sek-3 – SAPK/ERK kinase in Caenorhabditis elegans [Q23326]

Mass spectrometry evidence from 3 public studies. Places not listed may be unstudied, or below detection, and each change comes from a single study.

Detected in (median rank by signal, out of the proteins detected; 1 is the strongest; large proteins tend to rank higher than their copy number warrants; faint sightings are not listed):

  young adult; rank 1900 of 4900 (1 study)

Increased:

  whole L1 larvae of Caenorhabditis elegans (wild type N2); UV-B (60 mJ/cm2, 6 h) vs mock treatment: 2.1-fold (n=5)
  whole L1 larvae of Caenorhabditis elegans lin-52(n771) mutants; UV-B (60 mJ/cm2, 6 h) vs mock treatment: 1.7-fold (n=5)

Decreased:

  whole daf-2(e1370) mutant Caenorhabditis elegans larvae; L3 larvae (exiting dauer) vs dauer larvae: quantified only in dauer (n=3)